**Proteins co-purifying with HA-tagged EDEM2 from human A375 melanoma cells, compared with empty-vector anti-HA pull-downs**

EDEM2 is an ER-resident alpha-mannosidase-like protein that trims mannose from misfolded glycoproteins early in ER-associated degradation (ERAD), which marks them for retrotranslocation and destruction by the proteasome. A375 melanoma cells overexpressing HA-tagged human EDEM2, or carrying an empty vector, were lysed in the mild detergent digitonin to keep membrane complexes intact. Lysates were immunoprecipitated with an anti-HA antibody, so proteins enriched over the empty-vector pull-down are candidate EDEM2 partners.

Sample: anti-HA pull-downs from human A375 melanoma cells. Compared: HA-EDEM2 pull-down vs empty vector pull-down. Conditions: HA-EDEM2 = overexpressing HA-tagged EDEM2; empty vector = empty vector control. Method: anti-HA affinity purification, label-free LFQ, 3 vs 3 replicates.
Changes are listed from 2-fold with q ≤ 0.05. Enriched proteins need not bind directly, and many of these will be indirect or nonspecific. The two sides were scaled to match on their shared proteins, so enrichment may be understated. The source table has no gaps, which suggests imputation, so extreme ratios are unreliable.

Of 2780 proteins compared, 112 were enriched.

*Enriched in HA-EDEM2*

| gene name | name | factor |
| --- | --- | --- |
| EDEM2 | ER degradation-enhancing alpha-mannosidase-like protein 2 | 18000× |
| OCIAD1 | OCIA domain-containing protein 1 | 140× |
| SERPINE2 | Glia-derived nexin | 130× |
| DERL1 | Derlin-1 | 94× |
| NES | Nestin | 91× |
| UGGT2 | UDP-glucose:glycoprotein glucosyltransferase 2 | 76× |
| LOXL4 | Lysyl oxidase homolog 4 | 67× |
| B3GAT3 | Galactosylgalactosylxylosylprotein 3-beta-glucuronosyltransferase 3 | 57× |
| TMX2 | Thioredoxin-related transmembrane protein 2 | 53× |
| CANX | Calnexin | 53× |
| RMDN3 | Regulator of microtubule dynamics protein 3 | 50× |
| ATG2B | Autophagy-related protein 2 homolog B | 41× |
| SDF2 | Stromal cell-derived factor 2 | 36× |
| FDFT1 | Squalene synthase | 34× |
| ARL6IP5 | PRA1 family protein 3 | 32× |
| SRP14 | Signal recognition particle 14 kDa protein | 30× |
| PIP4P2 | Type 2 phosphatidylinositol 4,5-bisphosphate 4-phosphatase | 29× |
| TMEM126A | Transmembrane protein 126A | 25× |
| TIMP3 | Metalloproteinase inhibitor 3 | 23× |
| VPS16 | Vacuolar protein sorting-associated protein 16 homolog | 23× |
| ITGA3 | Integrin alpha-3 | 20× |
| HS2ST1 | Heparan sulfate 2-O-sulfotransferase 1 | 20× |
| GALNT2 | Polypeptide N-acetylgalactosaminyltransferase 2 | 20× |
| CYB5R3 | NADH-cytochrome b5 reductase 3 | 19× |
| TIMM21 | Mitochondrial import inner membrane translocase subunit Tim21 | 18× |
| PLOD1 | Procollagen-lysine,2-oxoglutarate 5-dioxygenase 1 | 17× |
| PDIA4 | Protein disulfide-isomerase A4 | 16× |
| SYNE2 | Nesprin-2 | 16× |
| QSOX1 | Sulfhydryl oxidase 1 | 16× |
| PDCD2 | Programmed cell death protein 2 | 15× |
| ALDH3A2 | Aldehyde dehydrogenase family 3 member A2 | 15× |
| SELENOS | Selenoprotein S | 14× |
| DAD1 | Dolichyl-diphosphooligosaccharide--protein glycosyltransferase subunit DAD1 | 14× |
| PON2 | Serum paraoxonase/arylesterase 2 | 14× |
| TMEM11 | Transmembrane protein 11, mitochondrial | 14× |
| PDS5B | Sister chromatid cohesion protein PDS5 homolog B | 13× |
| KRR1 | KRR1 small subunit processome component homolog | 13× |
| STX8 | Syntaxin-8 | 12× |
| LIG3 | DNA ligase 3 | 12× |
| ATAD1 | Outer mitochondrial transmembrane helix translocase | 12× |
| PHLDA3 | Pleckstrin homology-like domain family A member 3 | 12× |
| ASCC3 | Activating signal cointegrator 1 complex subunit 3 | 12× |
| TMCO1 | Calcium load-activated calcium channel | 12× |
| QPCTL | Glutaminyl-peptide cyclotransferase-like protein | 12× |
| MTX1 | Metaxin-1 | 12× |
| PARS2 | Probable proline--tRNA ligase, mitochondrial | 11× |
| RHOF | Rho-related GTP-binding protein RhoF | 11× |
| THBS3 | Thrombospondin-3 | 11× |
| ABCD1 | ATP-binding cassette sub-family D member 1 | 11× |
| GHITM | Growth hormone-inducible transmembrane protein | 11× |
| IQCA1 | Dynein regulatory complex protein 11 | 10× |
| TNK2 | Activated CDC42 kinase 1 | 10× |
| ERLEC1 | Endoplasmic reticulum lectin 1 | 10× |
| DHX32 | Putative pre-mRNA-splicing factor ATP-dependent RNA helicase DHX32 | 10× |
| C11orf98 | Uncharacterized protein C11orf98 | 10× |
| SLC35E1 | Solute carrier family 35 member E1 | 9.3× |
| PHKG2 | Phosphorylase b kinase gamma catalytic chain, liver/testis isoform | 9.3× |
| MRPS10 | Small ribosomal subunit protein uS10m | 8.7× |
| GRAMD1B | Protein Aster-B | 8.7× |
| SEL1L | Protein sel-1 homolog 1 | 8.5× |
| HACD3 | Very-long-chain (3R)-3-hydroxyacyl-CoA dehydratase 3 | 8.5× |
| PHKB | Phosphorylase b kinase regulatory subunit beta | 8.5× |
| DUS2 | tRNA-dihydrouridine(20) synthase [NAD(P)+]-like | 8.4× |
| MRPS18A | Large ribosomal subunit protein mL66 | 8.4× |
| RER1 | Protein RER1 | 8.4× |
| MVK | Mevalonate kinase | 8.3× |
| DDRGK1 | DDRGK domain-containing protein 1 | 8.3× |
| POLR1E | DNA-directed RNA polymerase I subunit RPA49 | 8.2× |
| ANKZF1 | tRNA endonuclease ANKZF1 | 8.1× |
| SCCPDH | Saccharopine dehydrogenase-like oxidoreductase | 7.9× |
| GPX8 | Probable glutathione peroxidase 8 | 7.9× |
| ARL1 | ADP-ribosylation factor-like protein 1 | 7.8× |
| TRIM11 | E3 ubiquitin-protein ligase TRIM11 | 7.8× |
| IL13RA2 | Interleukin-13 receptor subunit alpha-2 | 7.8× |
| IK | Protein Red | 7.6× |
| BPNT2 | Golgi-resident adenosine 3',5'-bisphosphate 3'-phosphatase | 7.6× |
| RNF20 | E3 ubiquitin-protein ligase BRE1A | 7.5× |
| YTHDC2 | 3'-5' RNA helicase YTHDC2 | 7.5× |
| ALDH3B1 | Aldehyde dehydrogenase family 3 member B1 | 7.5× |
| TRIP4 | Activating signal cointegrator 1 | 7.4× |
| CHPF | Chondroitin sulfate synthase 2 | 7.4× |
| MUL1 | Mitochondrial ubiquitin ligase activator of NFKB 1 | 7.1× |
| NSUN5 | 28S rRNA (cytosine-C(5))-methyltransferase | 7.1× |
| NCKAP5L | Nck-associated protein 5-like | 7× |
| MAVS | Mitochondrial antiviral-signaling protein | 7× |
| TMX1 | Thioredoxin-related transmembrane protein 1 | 6.9× |
| DMAC2 | Distal membrane-arm assembly complex protein 2 | 6.8× |
| TFAP2C | Transcription factor AP-2 gamma | 6.8× |
| HGH1 | Protein HGH1 homolog | 6.4× |
| FAM3C | Protein FAM3C | 6.4× |
| TMED10 | Transmembrane emp24 domain-containing protein 10 | 6.4× |
| ITGB5 | Integrin beta-5 | 6.1× |
| AP2S1 | AP-2 complex subunit sigma | 6.1× |
| BMI1 | Polycomb complex protein BMI-1 | 6.1× |
| ABHD12 | Lysophosphatidylserine lipase ABHD12 | 6× |
| SWAP70 | Switch-associated protein 70 | 5.9× |
| CCDC47 | PAT complex subunit CCDC47 | 5.8× |
| CDC23 | Cell division cycle protein 23 homolog | 5.8× |
| NOC3L | Nucleolar complex protein 3 homolog | 5.4× |
| C6orf132 | Uncharacterized protein C6orf132 | 5.3× |
| RABGEF1 | Rab5 GDP/GTP exchange factor | 5.2× |
| ESYT1 | Extended synaptotagmin-1 | 5.2× |
| MAN1B1 | Endoplasmic reticulum mannosyl-oligosaccharide 1,2-alpha-mannosidase | 5.1× |
| AGRN | Agrin | 5.1× |
| PLEKHH3 | Pleckstrin homology domain-containing family H member 3 | 5.1× |
| WBP11 | WW domain-binding protein 11 | 5× |
| TMX4 | Thioredoxin-related transmembrane protein 4 | 5× |
| SDF4 | 45 kDa calcium-binding protein | 4.4× |
| DNAJC21 | DnaJ homolog subfamily C member 21 | 4.3× |
| NELFCD | Negative elongation factor C/D | 4.1× |
| MYO18A | Unconventional myosin-XVIIIa | 4.1× |
| PGRMC1 | Membrane-associated progesterone receptor component 1 | 3.9× |

Apart from the bait, many of the enriched proteins belong to the ER glycoprotein quality-control and ERAD machinery, including calnexin, the glucosyltransferase UGGT2, Derlin-1, SDF2, TMX2 and the mannosidase MAN1B1. Very large fold values mostly reflect proteins barely detected in the control pull-down. Co-purification with an overexpressed bait does not show direct binding, and some hits may be nonspecific.